**Drosophila melanogaster Aats-asp (Aspartate--tRNA ligase, cytoplasmic)**

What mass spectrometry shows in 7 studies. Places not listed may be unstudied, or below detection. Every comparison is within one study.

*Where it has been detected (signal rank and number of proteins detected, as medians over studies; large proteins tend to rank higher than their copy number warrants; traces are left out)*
* S2R+ cells | #180 of 4200 (1 study)
* midgut | #300 of 2400 (1 study)
* whole body | #600 of 3100 (1 study)
* head | #1300 of 5300 (1 study)
* male accessory gland | #800 of 1500 (1 study)

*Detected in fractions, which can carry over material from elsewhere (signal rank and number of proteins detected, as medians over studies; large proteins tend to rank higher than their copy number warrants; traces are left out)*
* L2-4 cells, soluble nuclear extract | #220 of 3800 (1 study)
* S2 cells, lipid droplets | #250 of 4100 (1 study)
* L2-4 cells, chromatin | #340 of 3400 (1 study)
* L2-4 cells, cytoplasm | #370 of 3300 (1 study)
* L2-4 cells, membranes | #480 of 3900 (1 study)
* L2-4 cells, final pellet | #840 of 3300 (1 study)